## Ubiquitination sites in whole adult Caenorhabditis elegans after RNAi knockdown of the proteasome subunit rpn-6

Hermaphrodite worms were fed bacteria expressing double-stranded RNA against rpn-6, or an empty-vector control, from the start of adulthood. FUdR kept them from producing progeny, and they were collected on day 5 of adulthood. rpn-6 encodes a non-ATPase subunit of the 19S regulatory lid of the 26S proteasome, so knocking it down impairs degradation of ubiquitin-tagged proteins. Tryptic peptides carrying the di-glycine remnant that ubiquitin leaves on lysine were enriched with an antibody and quantified without labels.

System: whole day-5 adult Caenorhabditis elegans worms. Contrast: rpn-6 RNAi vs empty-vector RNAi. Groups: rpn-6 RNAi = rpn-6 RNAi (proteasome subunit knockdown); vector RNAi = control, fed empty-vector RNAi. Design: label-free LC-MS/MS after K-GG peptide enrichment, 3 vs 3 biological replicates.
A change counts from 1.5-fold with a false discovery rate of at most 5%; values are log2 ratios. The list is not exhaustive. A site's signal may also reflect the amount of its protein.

Of 532 ubiquitination (diGly remnant on lysine) sites compared, 52 were higher and 62 lower in “rpn-6 RNAi” than in “vector RNAi”.

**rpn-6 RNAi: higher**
gene,residue,accession,description,log2 ratio
lea-1,K534,H2FLK8,Plant Late Embryo Abundant (LEA) related,+7.3
arrd-25,K62,Q17624,Arrestin C-terminal-like domain-containing protein,+3.2
rps-2,K62,P51403,Small ribosomal subunit protein uS5,+2.8
lep-2,K248,Q9N373,E3 ubiquitin-protein ligase makorin,+2.1
ddn-1,K392,Q95Q93,Protein containing ALS2cr12 (ALS2CR12) signature,+2.1
rps-2,K53,P51403,Small ribosomal subunit protein uS5,+2.0
rpn-11,K154,O76577,26S proteasome non-ATPase regulatory subunit 14,+2.0
CELE_F38A5.2,K148,Q95Q55,TraB domain-containing protein,+1.9
fln-2,K1790,A0A0K3ASN9,ZM domain-containing protein,+1.8
rpl-10L,K13,Q09533,Large ribosomal subunit protein uL16,+1.8
nasp-2,K552,O17687,Tetratricopeptide SHNi-TPR domain-containing protein,+1.8
CELE_F43C11.7,K280,Q9U5C1,RING-type domain-containing protein,+1.7
cmd-1,K78,O16305,Calmodulin,+1.7
sec-11,K117,Q9N3D0,Signal peptidase complex catalytic subunit SEC11,+1.7
CELE_Y59H11AR.4,K370,Q9N321,Amino acid transporter transmembrane domain-containing protein,+1.6
hsp-16.1,K142,P34696,Heat shock protein Hsp-16.1/Hsp-16.11,+1.6
sgt-1,K109,Q21746,SGTA homodimerisation domain-containing protein,+1.6
brap-2,K378,Q95QN6,BRCA1-associated protein homolog 2,+1.6
utp-20,K1077,Q19545,DRIM domain-containing protein,+1.6
rpl-27,K27,P91914,Large ribosomal subunit protein eL27,+1.5
rpl-11.1,K92,Q94300,Large ribosomal subunit protein uL5A,+1.4
hsp-1,K558,P09446,Heat shock protein hsp-1,+1.4
ifb-1,K122,Q19289,Intermediate filament protein ifb-1,+1.4
ifb-1,K228,Q19289,Intermediate filament protein ifb-1,+1.3
npl-4.1,K197,H2KYU6,Nuclear protein localization protein 4 homolog 1,+1.3
eef-2,K506,P29691,Elongation factor 2,+1.3
CELE_F53H1.4,K100,Q86MG4,PHD-type domain-containing protein,+1.2
ifb-1,K206,Q19289,Intermediate filament protein ifb-1,+1.1
chn-1,K33,G5ECY6,E3 ubiquitin-protein ligase CHIP,+1.1
rsp-1,K146,Q23121,"Probable splicing factor, arginine/serine-rich 1",+1.1
cey-4,K82,G5EDV3,CSD domain-containing protein,+1.0
pat-12,K88,Q95QA6,Protein pat-12,+1.0
arrd-11,K400,O17981,Arrestin C-terminal-like domain-containing protein,+1.0
rps-27A,K101,P37165,Ubiquitin-like protein 1-ribosomal protein eS31 fusion protein,+0.9
CELE_T24E12.1,K246,O44885,HMG box domain-containing protein,+0.9
unc-54,K1815,P02566,Myosin-4,+0.9
clh-1,K896,G5EDQ0,Chloride channel protein,+0.9
CELE_R05H5.3,K25,Q21763,protein-disulfide reductase,+0.9
hcp-2,K1028,Q22257,HoloCentric chromosome binding Protein,+0.9
rpl-11.1,K85,Q94300,Large ribosomal subunit protein uL5A,+0.8
skr-4,K8,Q9U1Y9,Skp1-related protein,+0.8
hsp-17,K91,Q7JP52,SHSP domain-containing protein,+0.8
act-5,K285,Q95ZL1,Actin-4,+0.8
lec-1,K221,P36573,32 kDa beta-galactoside-binding lectin,+0.8
vha-12,K14,Q19626,V-type proton ATPase subunit B 1,+0.7
C35C5.9,K8,Q93333,Group-specific protein,+0.7
CELE_F56C9.3,K189,Q20864,Cation efflux protein cytoplasmic domain-containing protein,+0.7
lec-1,K7,P36573,32 kDa beta-galactoside-binding lectin,+0.6
oac-20,K692,O45470,Nose resistant-to-fluoxetine protein N-terminal domain-containing protein,+0.6
B0454.6,K422,O17167,Cationic amino acid transporter C-terminal domain-containing protein,+0.6
spg-20,K107,O44735,Inheritance of peroxisomes protein 1,+0.6
allo-1,K281,Q9U389,Allophagy receptor allo-1,+0.6

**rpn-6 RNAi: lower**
gene,site,accession,protein,log2 ratio
rad-23,K52,Q23451,UV excision repair protein RAD23,-5.0
his-11,K117,P04255,Histone H2B 1,-3.9
ubc-13,K83,Q95XX0,Ubiquitin-conjugating enzyme E2 13,-3.7
ubq-1,K29,G8JY83,Polyubiquitin-A,-3.4
ifb-1,K303,Q19289,Intermediate filament protein ifb-1,-2.7
ubq-1,K6,G8JY83,Polyubiquitin-A,-2.6
lea-1,K1249,H2FLK8,Plant Late Embryo Abundant (LEA) related,-2.6
rps-20,K50,Q8WQA8,Small ribosomal subunit protein uS10,-2.5
vdac-1,K110,Q21752,Probable voltage-dependent anion-selective channel,-2.4
lgg-1,K40,Q09490,Protein lgg-1,-2.3
unc-54,K1879,P02566,Myosin-4,-2.3
CELE_T23B3.2,K5,P91491,Plasma membrane proteolipid 3,-2.3
CELE_K07A1.17,K179,Q09EE6,Uncharacterized protein,-2.2
col-119,K8,Q18799,Nematode cuticle collagen N-terminal domain-containing protein,-2.2
ubq-1,K48,G8JY83,Polyubiquitin-A,-2.2
unc-15,K706,P10567,Paramyosin,-2.1
snb-1,K44,O02495,Synaptobrevin-1,-2.0
sqst-1,K334,F1LIM5,ZZ-type domain-containing protein,-1.9
tmyb-1,K393,H2KYH5,TOM1-like protein 2,-1.9
cmd-1,K14,O16305,Calmodulin,-1.9
ubq-1,K11,G8JY83,Polyubiquitin-A,-1.8
F13E6.1,K70,P55326,Uncharacterized protein F13E6.1,-1.8
nasp-2,K133,O17687,Tetratricopeptide SHNi-TPR domain-containing protein,-1.7
icd-2,K124,V6CKR1,,-1.7
epn-1,K154,Q9BI72,ENTH domain-containing protein,-1.6
mlc-2,K136,P19626,Myosin regulatory light chain 2,-1.6
CELE_F17H10.2,K204,Q2XN01,Transmembrane protein,-1.6
lea-1,K1080,H2FLK8,Plant Late Embryo Abundant (LEA) related,-1.5
zen-4,K582,G5EC43,Kinesin-like protein,-1.5
hrg-4,K183,Q20106,Heme transporter hrg-4,-1.5
gst-24,K124,Q93694,glutathione transferase,-1.4
cav-1,K92,Q94051,Caveolin-1,-1.4
lea-1,K984,H2FLK8,Plant Late Embryo Abundant (LEA) related,-1.3
ifa-4,K128,P90900,Intermediate filament protein ifa-4,-1.2
rpn-13,K347,Q09289,Proteasomal ubiquitin receptor ADRM1 homolog,-1.2
CELE_F17H10.2,K205,Q2XN01,Transmembrane protein,-1.1
mct-6,K359,O17328,Major facilitator superfamily (MFS) profile domain-containing protein,-1.1
cav-1,K72,Q94051,Caveolin-1,-1.1
F13E6.1,K17,P55326,Uncharacterized protein F13E6.1,-1.1
myo-3,K1819,P12844,Myosin-3,-1.1
uba-1,K780,Q3S1J5,E1 ubiquitin-activating enzyme,-1.1
smo-1,K16,P55853,Small ubiquitin-related modifier,-1.0
C34D4.4,K107,Q18449,Uncharacterized Golgi apparatus membrane protein-like protein C34D4.4,-1.0
rpl-11.2,K6,Q19162,Large ribosomal subunit protein uL5B,-1.0
dec-7,K1294,P34501,Defecation cycle abnormal dec-7,-1.0
CELE_T24B8.3,K43,Q7JLZ9,Prothymosin alpha,-1.0
chdp-1,K227,P91027,Calponin homology domain-containing protein,-1.0
gpc-2,K3,G5ECT6,G protein gamma domain-containing protein,-0.9
rpl-15,K93,P91374,Large ribosomal subunit protein eL15,-0.9
CELE_W02D7.11,K5,Q8MQH0,Uncharacterized protein,-0.9
rps-10,K125,O01869,Plectin/eS10 N-terminal domain-containing protein,-0.9
prdx-2,K9,A0A0K3AUJ9,Peroxiredoxin prdx-2,-0.9
clik-1,K56,Q23050,Calponin-like protein OV9M,-0.8
sgt-1,K6,Q21746,SGTA homodimerisation domain-containing protein,-0.8
rplp-0,K101,Q93572,Large ribosomal subunit protein uL10,-0.8
his-72,K80,Q9U281,Histone H3.3 type 2,-0.8
CELE_Y55F3AM.9,K23,Q9N370,Ubiquitin carboxyl-terminal hydrolase,-0.8
vit-2,K1047,P05690,Vitellogenin-2,-0.7
aat-6,K504,Q22397,Amino acid transporter protein 6,-0.7
CELE_F56C9.3,K128,Q20864,Cation efflux protein cytoplasmic domain-containing protein,-0.6
unc-54,K1112,P02566,Myosin-4,-0.6
dec-7,K1307,P34501,Defecation cycle abnormal dec-7,-0.6

Several sites on stress chaperones and on the ubiquitin–proteasome machinery were higher after knockdown, including hsp-16.1, hsp-1, the E3 ligase CHIP (chn-1), rpn-11 and npl-4.1. Histone H2B K117 and the linkage lysines of ubiquitin itself (K6, K11, K29, K48) were lower, as were sites on the shuttle factor RAD23 and the E2 enzyme ubc-13. Each value reflects both the amount of the protein and how often the site is modified, which may explain why different sites on one protein, such as ifb-1, move in opposite directions.